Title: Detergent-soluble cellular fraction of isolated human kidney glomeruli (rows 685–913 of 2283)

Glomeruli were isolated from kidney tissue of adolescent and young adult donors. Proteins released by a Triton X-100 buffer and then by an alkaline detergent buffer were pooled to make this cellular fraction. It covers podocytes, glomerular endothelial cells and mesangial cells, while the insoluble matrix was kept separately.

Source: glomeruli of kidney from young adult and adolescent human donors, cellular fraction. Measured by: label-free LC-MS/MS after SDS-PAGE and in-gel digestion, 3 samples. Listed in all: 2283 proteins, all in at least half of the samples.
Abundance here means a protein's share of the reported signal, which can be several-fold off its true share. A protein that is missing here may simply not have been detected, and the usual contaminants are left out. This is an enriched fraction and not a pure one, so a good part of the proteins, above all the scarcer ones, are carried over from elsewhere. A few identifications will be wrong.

• PSMA6; 200 ppm
• C14orf2; 200 ppm
• GNAI1; 200 ppm
• THEM6; 190 ppm
• ERO1A; 190 ppm
• VAPA; 190 ppm
• ACOT13; 190 ppm
• DAB2; 190 ppm
• S100A9; 190 ppm
• BHMT2; 190 ppm
• COX7A1; 190 ppm
• XRCC5; 190 ppm
• CISD2; 190 ppm
• MTX1; 190 ppm
• TOMM22; 190 ppm
• IGK; 190 ppm
• NIT2; 190 ppm
• HSPA12B; 190 ppm
• PPP2R1A; 190 ppm
• XRCC6; 190 ppm
• DEFA1; 190 ppm
• ATP11C; 190 ppm
• COA3; 190 ppm
• FKBP2; 180 ppm
• FAHD1; 180 ppm
• MTDH; 180 ppm
• PDCD6IP; 180 ppm
• CRB2; 180 ppm
• ALDH5A1; 180 ppm
• FCGRT; 180 ppm
• COX7C; 180 ppm
• NUP210; 180 ppm
• NDUFA2; 180 ppm
• MCU; 180 ppm
• NCSTN; 180 ppm
• HGD; 180 ppm
• GNB4; 180 ppm
• GNAI3; 180 ppm
• BBOX1; 180 ppm
• TAGLN2; 180 ppm
• SLC36A2; 180 ppm
• SLC12A1; 180 ppm
• ATAD3A; 180 ppm
• ACAD9; 180 ppm
• TSPAN14; 180 ppm
• CAPZA1; 170 ppm
• PFKL; 170 ppm
• PSMA7; 170 ppm
• AGPS; 170 ppm
• TMEM33; 170 ppm
• AP2M1; 170 ppm
• MPP5; 170 ppm
• MMUT; 170 ppm
• DPYS; 170 ppm
• FAM162A; 170 ppm
• SEC22B; 170 ppm
• ASPH; 170 ppm
• PSMA5; 170 ppm
• LRRC59; 170 ppm
• SOD1; 170 ppm
• ATP2A3; 170 ppm
• CCT7; 170 ppm
• NPR1; 160 ppm
• TMX3; 160 ppm
• SLC22A8; 160 ppm
• TNPO1; 160 ppm
• SERPINB6; 160 ppm
• RAB1A; 160 ppm
• SLC5A12; 160 ppm
• NPEPPS; 160 ppm
• EMC2; 160 ppm
• GNPDA1; 160 ppm
• EPHX2; 160 ppm
• PARVA; 160 ppm
• HLA-DQB1; 160 ppm
• LPCAT2; 160 ppm
• TMED5; 160 ppm
• GALM; 160 ppm
• ABHD16A; 160 ppm
• NTRK1; 160 ppm
• TALDO1; 150 ppm
• TM9SF4; 150 ppm
• EPCAM; 150 ppm
• E9PLN8 (Vitamin K epoxide reductase domain-containing protein); 150 ppm
• CLYBL; 150 ppm
• HNRNPA2B1; 150 ppm
• GK; 150 ppm
• NAPSA; 150 ppm
• RALA; 150 ppm
• CALHM5; 150 ppm
• QPRT; 150 ppm
• RPL12; 150 ppm
• RPS5; 150 ppm
• ATP2B1; 150 ppm
• CKB; 150 ppm
• CCT5; 150 ppm
• TAPBP; 150 ppm
• IGHA1; 150 ppm
• LPCAT1; 150 ppm
• MBOAT7; 150 ppm
• EGFR; 150 ppm
• EIF4A1; 150 ppm
• DHRS1; 150 ppm
• EVA1B; 150 ppm
• PRKCA; 150 ppm
• NRP1; 150 ppm
• ITM2B; 150 ppm
• CLDN5; 140 ppm
• S100A6; 140 ppm
• ENTPD5; 140 ppm
• TOMM40; 140 ppm
• DPM1; 140 ppm
• HP1BP3; 140 ppm
• KMO; 140 ppm
• HLA-B; 140 ppm
• ARHGAP1; 140 ppm
• RPSA; 140 ppm
• RPS18; 140 ppm
• TINAG; 140 ppm
• ESD; 140 ppm
• IST1; 140 ppm
• HSD17B8; 140 ppm
• NPC2; 140 ppm
• GDA; 140 ppm
• NDUFA3; 140 ppm
• SLC3A1; 140 ppm
• SEPTIN11; 140 ppm
• BCAT2; 140 ppm
• SSBP1; 140 ppm
• HSPA12A; 140 ppm
• PDIA5; 140 ppm
• EMD; 140 ppm
• F5H5P2 (2-oxoisovalerate dehydrogenase subunit alpha); 140 ppm
• CTSZ; 140 ppm
• ATP6V0A1; 140 ppm
• BCS1L; 140 ppm
• STX12; 140 ppm
• ERAP2; 140 ppm
• LPCAT3; 140 ppm
• RPL9; 140 ppm
• MPDU1; 140 ppm
• PTPRD; 130 ppm
• SLIRP; 130 ppm
• PGM1; 130 ppm
• RAN; 130 ppm
• APOH; 130 ppm
• NDUFB5; 130 ppm
• SUOX; 130 ppm
• RFTN1; 130 ppm
• GPX4; 130 ppm
• RER1; 130 ppm
• CALCRL; 130 ppm
• IKBIP; 130 ppm
• NDUFB1; 130 ppm
• ACAD8; 130 ppm
• ATP5PF; 130 ppm
• RCN1; 130 ppm
• ACSS1; 130 ppm
• IDH3B; 130 ppm
• COL6A2; 130 ppm
• ISOC2; 130 ppm
• ABCC1; 130 ppm
• PSMA2; 130 ppm
• HPD; 130 ppm
• MFSD10; 120 ppm
• MAGT1; 120 ppm
• TSPO; 120 ppm
• RPS4X; 120 ppm
• ATP6V1D; 120 ppm
• NDUFB6; 120 ppm
• PKLR; 120 ppm
• HPCAL1; 120 ppm
• TAP2; 120 ppm
• DAG1; 120 ppm
• S100A10; 120 ppm
• CNP; 120 ppm
• BST2; 120 ppm
• ARG1; 120 ppm
• HNRNPC; 120 ppm
• PON2; 120 ppm
• CHID1; 120 ppm
• PPP2CA; 120 ppm
• PTGIS; 120 ppm
• CDS2; 120 ppm
• ADH1B; 120 ppm
• PLSCR3; 120 ppm
• RDH13; 120 ppm
• PSMB1; 120 ppm
• SPTLC1; 120 ppm
• SORT1; 120 ppm
• DARS2; 120 ppm
• SEC61B; 120 ppm
• ME2; 120 ppm
• C4A; 120 ppm
• AKR1C3; 120 ppm
• ABCB1; 120 ppm
• NUCB1; 110 ppm
• SLC5A2; 110 ppm
• MYH10; 110 ppm
• COX7A2L; 110 ppm
• SLC37A4; 110 ppm
• A0A087X0X3 (Heterogeneous nuclear ribonucleoprotein M); 110 ppm
• AASS; 110 ppm
• RAB21; 110 ppm
• FABP3; 110 ppm
• NFASC; 110 ppm
• RDH14; 110 ppm
• S6BGD6 (IgG L chain); 110 ppm
• MAN2A1; 110 ppm
• STX7; 110 ppm
• EFNB1; 110 ppm
• AGPAT3; 110 ppm
• CD109; 110 ppm
• MPST; 110 ppm
• APEH; 110 ppm
• FAM151A; 110 ppm
• ATP8; 110 ppm
• APOC1; 110 ppm
• CLPTM1; 110 ppm
• CYFIP1; 110 ppm
• ESYT2; 110 ppm
• EEF1G; 110 ppm
• SEPT7; 110 ppm
• SCO1; 110 ppm
• ICAM2; 110 ppm
• HKDC1; 110 ppm
• ADGRL2; 110 ppm
• SEC62; 110 ppm
• NCEH1; 110 ppm